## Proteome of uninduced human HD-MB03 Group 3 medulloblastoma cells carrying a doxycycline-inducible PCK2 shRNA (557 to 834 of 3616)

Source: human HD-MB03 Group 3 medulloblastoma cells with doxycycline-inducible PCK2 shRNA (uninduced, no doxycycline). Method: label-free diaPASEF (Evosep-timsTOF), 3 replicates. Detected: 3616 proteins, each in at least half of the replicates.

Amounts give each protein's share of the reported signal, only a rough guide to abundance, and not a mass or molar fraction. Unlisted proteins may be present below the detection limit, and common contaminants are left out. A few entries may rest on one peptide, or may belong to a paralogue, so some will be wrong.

F-actin-capping protein subunit beta (CAPZB): 0.035%; C-terminal-binding protein 2 (CTBP2): 0.034%; Signal transducer and activator of transcription 1-alpha/beta (STAT1): 0.034%; Mitogen-activated protein kinase 1 (MAPK1): 0.034%; Ankyrin repeat domain-containing protein 26 (ANKRD26): 0.034%; 4-trimethylaminobutyraldehyde dehydrogenase (ALDH9A1): 0.034%; Prohibitin-2 (PHB2): 0.034%; Importin subunit alpha-7 (KPNA6): 0.034%; Vesicular integral-membrane protein VIP36 (LMAN2): 0.034%; Tectonin beta-propeller repeat-containing protein 2 (TECPR2): 0.034%; TAR DNA-binding protein 43 (TARDBP): 0.034%; Mitochondrial glutamate carrier 1 (SLC25A22): 0.034%; Histone H2A type 1-B/E (H2AC4/H2AC25/H2AC6): 0.034%; Very-long-chain enoyl-CoA reductase (TECR): 0.034%; Inosine-5'-monophosphate dehydrogenase 2 (IMPDH2): 0.034%; Ras GTPase-activating-like protein IQGAP1 (IQGAP1): 0.034%; Nuclear factor 1 B-type (NFIB): 0.034%; ADP-ribosylation factor 3 (ARF3/ARF1): 0.034%; Small nuclear ribonucleoprotein Sm D1 (SNRPD1): 0.034%; Hsc70-interacting protein (ST13): 0.034%; Myristoylated alanine-rich C-kinase substrate (MARCKS): 0.034%; Fatty acid-binding protein 5 (FABP5): 0.034%; Ribosomal protein S6 kinase alpha-3 (RPS6KA3): 0.033%; E3 ubiquitin-protein ligase LRSAM1 (LRSAM1): 0.033%; Ubiquitin carboxyl-terminal hydrolase 10 (USP10): 0.033%; Endophilin-A2 (SH3GL1): 0.033%; Phosphoserine aminotransferase (PSAT1): 0.033%.
Nucleolar protein 9 (NOP9): 0.033%; Protein farnesyltransferase subunit beta (FNTB): 0.033%; Annexin A6 (ANXA6): 0.033%; Amidophosphoribosyltransferase (PPAT): 0.033%; Spermidine synthase (SRM): 0.033%; Hypoxanthine-guanine phosphoribosyltransferase (HPRT1): 0.033%; Anamorsin (CIAPIN1): 0.033%; Pre-B-cell leukemia transcription factor-interacting protein 1 (PBXIP1): 0.033%; 26S proteasome non-ATPase regulatory subunit 3 (PSMD3): 0.033%; Nuclear transport factor 2 (NUTF2): 0.033%; Myosin regulatory light chain 12B (MYL12B/MYL12A): 0.032%; Ubiquitin carboxyl-terminal hydrolase 37 (USP37): 0.032%; Proteasome subunit alpha type-7 (PSMA7): 0.032%; Ubiquitin-conjugating enzyme E2 K (UBE2K): 0.032%; Galactokinase (GALK1): 0.032%; D-3-phosphoglycerate dehydrogenase (PHGDH): 0.032%; Peptidyl-prolyl cis-trans isomerase FKBP11 (FKBP11): 0.032%; Cell division control protein 42 homolog (CDC42): 0.032%; Eukaryotic initiation factor 4A-II (EIF4A2): 0.032%; Stalled ribosome sensor GCN1 (GCN1): 0.032%; Acyl-coenzyme A thioesterase 8 (ACOT8): 0.032%; NAD-dependent malic enzyme, mitochondrial (ME2): 0.032%; Branched-chain-amino-acid aminotransferase, cytosolic (BCAT1): 0.032%; Small ribosomal subunit protein bS6m (MRPS6): 0.032%; Dihydrolipoyl dehydrogenase, mitochondrial (DLD): 0.032%; Aconitate hydratase, mitochondrial (ACO2): 0.032%; Sorcin (SRI): 0.032%.
26S proteasome non-ATPase regulatory subunit 14 (PSMD14): 0.032%; ATP synthase peripheral stalk subunit d, mitochondrial (ATP5PD): 0.032%; Protein FAM98B (FAM98B): 0.032%; Nuclear pore complex protein Nup93 (NUP93): 0.032%; Protein DEK (DEK): 0.032%; Spectrin beta chain, non-erythrocytic 1 (SPTBN1): 0.032%; Glutamate--cysteine ligase catalytic subunit (GCLC): 0.031%; Probable ATP-dependent RNA helicase DDX46 (DDX46): 0.031%; Eukaryotic translation initiation factor 3 subunit A (EIF3A): 0.031%; Lamin-B2 (LMNB2): 0.031%; 1-phosphatidylinositol 4,5-bisphosphate phosphodiesterase beta-3 (PLCB3): 0.031%; Methionine--tRNA ligase, cytoplasmic (MARS1): 0.031%; Cell surface A33 antigen (GPA33): 0.031%; DNA replication licensing factor MCM6 (MCM6): 0.031%; Small ribosomal subunit protein eS10 (RPS10): 0.031%; Creatine kinase B-type (CKB): 0.031%; 3'-5' exoribonuclease 1 (ERI1): 0.031%; Serine/arginine repetitive matrix protein 2 (SRRM2): 0.031%; NADH-cytochrome b5 reductase 3 (CYB5R3): 0.031%; Mitochondrial-processing peptidase subunit alpha (PMPCA): 0.031%; UMP-CMP kinase (CMPK1): 0.03%; Ornithine aminotransferase, mitochondrial (OAT): 0.03%; 26S proteasome regulatory subunit 7 (PSMC2): 0.03%; DNA replication licensing factor MCM7 (MCM7): 0.03%; RNA transcription, translation and transport factor protein (RTRAF): 0.03%; Endoplasmic reticulum resident protein 44 (ERP44): 0.03%; Ubiquitin thioesterase OTUB1 (OTUB1): 0.03%.
Coronin-1C (CORO1C): 0.03%; Large ribosomal subunit protein eL19 (RPL19): 0.03%; Pre-mRNA-splicing factor SPF27 (BCAS2): 0.03%; 26S proteasome non-ATPase regulatory subunit 11 (PSMD11): 0.03%; dCTP pyrophosphatase 1 (DCTPP1): 0.03%; Chromodomain-helicase-DNA-binding protein 4 (CHD4): 0.03%; U3 small nucleolar RNA-associated protein 18 homolog (UTP18): 0.03%; Membrane-associated progesterone receptor component 1 (PGRMC1): 0.029%; Polyribonucleotide nucleotidyltransferase 1, mitochondrial (PNPT1): 0.029%; DNA replication licensing factor MCM2 (MCM2): 0.029%; Cathepsin D (CTSD): 0.029%; Transducin-like enhancer protein 3 (TLE3): 0.029%; Mitochondrial carrier homolog 2 (MTCH2): 0.029%; Lysine--tRNA ligase (KARS1): 0.029%; Phosphatidylinositol transfer protein beta isoform (PITPNB): 0.029%; Large ribosomal subunit protein eL38 (RPL38): 0.029%; Pterin-4-alpha-carbinolamine dehydratase (PCBD1): 0.029%; Thioredoxin domain-containing protein 12 (TXNDC12): 0.029%; Cytochrome c oxidase subunit 5A, mitochondrial (COX5A): 0.029%; RNA-binding protein Raly (RALY): 0.029%; Sister chromatid cohesion protein PDS5 homolog A (PDS5A): 0.029%; WD40 repeat-containing protein SMU1 (SMU1): 0.029%; Proteasome subunit alpha type-6 (PSMA6): 0.029%; WD repeat-containing protein 43 (WDR43): 0.029%; GrpE protein homolog 1, mitochondrial (GRPEL1): 0.029%; Adenylosuccinate synthetase isozyme 2 (ADSS2): 0.029%; Double-stranded RNA-specific adenosine deaminase (ADAR): 0.029%.
CTP synthase 1 (CTPS1): 0.029%; Cleavage and polyadenylation specificity factor subunit 6 (CPSF6): 0.029%; Signal recognition particle 14 kDa protein (SRP14): 0.029%; Hexokinase-2 (HK2): 0.029%; Cation-dependent mannose-6-phosphate receptor (M6PR): 0.029%; Ribosomal RNA processing protein 1 homolog A (RRP1): 0.029%; 26S proteasome non-ATPase regulatory subunit 6 (PSMD6): 0.029%; DNA polymerase kappa (POLK): 0.029%; Lysophosphatidylcholine acyltransferase 1 (LPCAT1): 0.029%; Histidine--tRNA ligase, cytoplasmic (HARS1): 0.028%; La-related protein 1 (LARP1): 0.028%; Threonine--tRNA ligase 1, cytoplasmic (TARS1): 0.028%; 26S proteasome regulatory subunit 6A (PSMC3): 0.028%; Double-stranded RNA-binding protein Staufen homolog 1 (STAU1): 0.028%; Band 4.1-like protein 2 (EPB41L2): 0.028%; Bleomycin hydrolase (BLMH): 0.028%; NEDD8-activating enzyme E1 catalytic subunit (UBA3): 0.028%; Inosine-5'-monophosphate dehydrogenase 1 (IMPDH1): 0.028%; Nestin (NES): 0.028%; RNA cytidine acetyltransferase (NAT10): 0.028%; Scaffold attachment factor B1 (SAFB): 0.028%; Talin-1 (TLN1): 0.028%; Treacle protein (TCOF1): 0.028%; Mannosyl-oligosaccharide glucosidase (MOGS): 0.028%; Neudesin (NENF): 0.028%; Probable ATP-dependent RNA helicase DHX34 (DHX34): 0.028%; Gamma-glutamylcyclotransferase (GGCT): 0.028%.
Nucleoprotein TPR (TPR): 0.028%; Laminin subunit beta-1 (LAMB1): 0.028%; Prefoldin subunit 2 (PFDN2): 0.028%; Vesicle-fusing ATPase (NSF): 0.028%; Transcription elongation factor SPT6 (SUPT6H): 0.028%; Guanine nucleotide-binding protein G(i) subunit alpha-3 (GNAI3): 0.028%; Unconventional myosin-Ib (MYO1B): 0.028%; SWI/SNF-related matrix-associated actin-dependent regulator of chromatin subfamily A member 5 (SMARCA5): 0.027%; Programmed cell death 6-interacting protein (PDCD6IP): 0.027%; Eukaryotic translation initiation factor 4 gamma 2 (EIF4G2): 0.027%; Transferrin receptor protein 1 (TFRC): 0.027%; Caprin-1 (CAPRIN1): 0.027%; Dolichyl-diphosphooligosaccharide--protein glycosyltransferase subunit 2 (RPN2): 0.027%; Glutamate dehydrogenase 1, mitochondrial (GLUD1): 0.027%; DNA replication licensing factor MCM4 (MCM4): 0.027%; Serpin B7 (SERPINB7): 0.027%; AP-2 complex subunit beta (AP2B1): 0.027%; Ras-related protein Rab-2A (RAB2A): 0.027%; Serine/arginine-rich splicing factor 10 (SRSF10): 0.027%; Replication factor C subunit 5 (RFC5): 0.027%; Eukaryotic translation initiation factor 3 subunit L (EIF3L): 0.027%; ATP-dependent RNA helicase DDX42 (DDX42): 0.027%; E3 ubiquitin-protein ligase TTC3 (TTC3): 0.027%; U5 small nuclear ribonucleoprotein 200 kDa helicase (SNRNP200): 0.027%; Heat shock protein 105 kDa (HSPH1): 0.027%; 28 kDa heat- and acid-stable phosphoprotein (PDAP1): 0.027%; Telomerase RNA component interacting RNase (TRIR): 0.027%.
RNA-binding protein 6 (RBM6): 0.027%; Protein SEC13 homolog (SEC13): 0.027%; Dual specificity protein phosphatase 19 (DUSP19): 0.027%; DAZ-associated protein 1 (DAZAP1): 0.027%; Pre-mRNA-processing-splicing factor 8 (PRPF8): 0.027%; Transmembrane emp24 domain-containing protein 10 (TMED10): 0.027%; Pyrroline-5-carboxylate reductase 2 (PYCR2): 0.026%; Cation-independent mannose-6-phosphate receptor (IGF2R): 0.026%; Small ribosomal subunit protein mS23 (MRPS23): 0.026%; Nucleolysin TIAR (TIAL1): 0.026%; Copine-3 (CPNE3): 0.026%; Adipose-secreted signaling protein (ADISSP): 0.026%; Myb-binding protein 1A (MYBBP1A): 0.026%; 26S proteasome regulatory subunit 8 (PSMC5): 0.026%; 3-ketoacyl-CoA thiolase, mitochondrial (ACAA2): 0.026%; Glyoxylate reductase/hydroxypyruvate reductase (GRHPR): 0.026%; Pre-rRNA-processing protein TSR1 homolog (TSR1): 0.026%; Riboflavin kinase (RFK): 0.026%; Protein ERGIC-53 (LMAN1): 0.026%; Ribosome biogenesis protein NSA2 homolog (NSA2): 0.026%; Nucleosome assembly protein 1-like 4 (NAP1L4): 0.026%; Splicing factor 3B subunit 5 (SF3B5): 0.026%; Proteasome subunit beta type-6 (PSMB6): 0.026%; Septin-7 (SEPTIN7): 0.026%; Eukaryotic translation initiation factor 5 (EIF5): 0.026%; Protein polybromo-1 (PBRM1): 0.026%; Coatomer subunit delta (ARCN1): 0.026%.
3-hydroxyacyl-CoA dehydrogenase type-2 (HSD17B10): 0.026%; Mitochondrial-processing peptidase subunit beta (PMPCB): 0.026%; RNA-binding protein 14 (RBM14): 0.026%; Nuclear migration protein nudC (NUDC): 0.026%; Nicotinamide phosphoribosyltransferase (NAMPT): 0.026%; WW domain-binding protein 11 (WBP11): 0.026%; NSFL1 cofactor p47 (NSFL1C): 0.026%; Dolichyl-diphosphooligosaccharide--protein glycosyltransferase 48 kDa subunit (DDOST): 0.025%; Aminopeptidase B (RNPEP): 0.025%; RNA-binding protein 12 (RBM12): 0.025%; Phosphoribosylformylglycinamidine synthase (PFAS): 0.025%; NADH dehydrogenase [ubiquinone] 1 alpha subcomplex assembly factor 2 (NDUFAF2): 0.025%; U5 small nuclear ribonucleoprotein 40 kDa protein (SNRNP40): 0.025%; Importin-5 (IPO5): 0.025%; Acetyl-CoA acetyltransferase, mitochondrial (ACAT1): 0.025%; Proteasome subunit beta type-2 (PSMB2): 0.025%; Monocarboxylate transporter 1 (SLC16A1): 0.025%; PEST proteolytic signal-containing nuclear protein (PCNP): 0.025%; Sorbitol dehydrogenase (SORD): 0.025%; Probable ATP-dependent RNA helicase DDX47 (DDX47): 0.025%; Small nuclear ribonucleoprotein Sm D3 (SNRPD3): 0.025%; Alpha-aminoadipic semialdehyde dehydrogenase (ALDH7A1): 0.025%; Serine/threonine-protein phosphatase 2A activator (PTPA): 0.025%; Cyclin-dependent kinase 12 (CDK12): 0.025%; Transportin-1 (TNPO1): 0.025%; Stomatin-like protein 2, mitochondrial (STOML2): 0.025%; Protein phosphatase 1G (PPM1G): 0.025%.
Heat shock protein beta-8 (HSPB8): 0.025%; Protein LSM12 (LSM12): 0.025%; cAMP-dependent protein kinase type II-alpha regulatory subunit (PRKAR2A): 0.025%; ER membrane protein complex subunit 6 (EMC6): 0.025%; Cytoskeleton-associated protein 4 (CKAP4): 0.025%; Small ribosomal subunit protein uS15 (RPS13): 0.025%; ATP-dependent 6-phosphofructokinase, muscle type (PFKM): 0.025%; Glutathione S-transferase LANCL1 (LANCL1): 0.025%; Coiled-coil domain-containing protein 6 (CCDC6): 0.025%; MOB kinase activator 1B (MOB1B/MOB1A): 0.025%; eIF5-mimic protein 2 (BZW1): 0.025%; Serine/arginine-rich splicing factor 11 (SRSF11): 0.025%; Thymocyte nuclear protein 1 (THYN1): 0.025%; Neuronal calcium sensor 1 (NCS1): 0.025%; ATP-dependent RNA helicase DDX54 (DDX54): 0.025%; Adipocyte plasma membrane-associated protein (APMAP): 0.025%; Protein lin-7 homolog C (LIN7C): 0.025%; Glucosidase 2 subunit beta (PRKCSH): 0.025%; Actin-related protein 2/3 complex subunit 4 (ARPC4): 0.025%; UTP--glucose-1-phosphate uridylyltransferase (UGP2): 0.025%; B-cell receptor-associated protein 31 (BCAP31): 0.024%; ADP-ribosylation factor 4 (ARF4): 0.024%; Glutathione synthetase (GSS): 0.024%; Density-regulated protein (DENR): 0.024%; La-related protein 4 (LARP4): 0.024%; Activating signal cointegrator 1 complex subunit 3 (ASCC3): 0.024%; Eukaryotic translation initiation factor 3 subunit G (EIF3G): 0.024%.
Titin (TTN): 0.024%; Nicastrin (NCSTN): 0.024%; SH3 domain-containing protein 19 (SH3D19): 0.024%; Parafibromin (CDC73): 0.024%; Eukaryotic translation initiation factor 4B (EIF4B): 0.024%; Hypoxia up-regulated protein 1 (HYOU1): 0.024%; Tropomyosin alpha-4 chain (TPM4): 0.024%; Isoleucine--tRNA ligase, mitochondrial (IARS2): 0.024%; Actin-related protein 2/3 complex subunit 2 (ARPC2): 0.024%; Ubiquitin carboxyl-terminal hydrolase 39 (USP39): 0.024%; Cell division cycle and apoptosis regulator protein 1 (CCAR1): 0.024%; Zyxin (ZYX): 0.024%; Hsp90 co-chaperone Cdc37 (CDC37): 0.024%; DBIRD complex subunit ZNF326 (ZNF326): 0.024%; Calpain small subunit 1 (CAPNS1): 0.024%; Nucleolar protein 11 (NOL11): 0.024%; SNW domain-containing protein 1 (SNW1): 0.024%; Serine/threonine-protein phosphatase 2A 65 kDa regulatory subunit A alpha isoform (PPP2R1A): 0.024%; Mitochondrial import receptor subunit TOM20 homolog (TOMM20): 0.024%; GRIP and coiled-coil domain-containing protein 2 (GCC2): 0.024%; Protein transport protein Sec31A (SEC31A): 0.024%; Cytoplasmic dynein 1 heavy chain 1 (DYNC1H1): 0.024%; Serine/threonine-protein phosphatase PP1-gamma catalytic subunit (PPP1CC): 0.024%; Ribose-phosphate pyrophosphokinase 1 (PRPS1): 0.024%; Solute carrier family 2, facilitated glucose transporter member 1 (SLC2A1): 0.024%; Arginine--tRNA ligase, cytoplasmic (RARS1): 0.024%; LRP chaperone MESD (MESD): 0.024%.
Transcription factor A, mitochondrial (TFAM): 0.024%; Signal peptide peptidase (HM13): 0.024%; Mitochondrial import inner membrane translocase subunit TIM50 (TIMM50): 0.024%; UDP-N-acetylhexosamine pyrophosphorylase (UAP1): 0.024%; Midasin (MDN1): 0.024%; 6-phosphogluconolactonase (PGLS): 0.024%; Large ribosomal subunit protein eL29 (RPL29): 0.024%; Ribosome maturation protein SBDS (SBDS): 0.024%.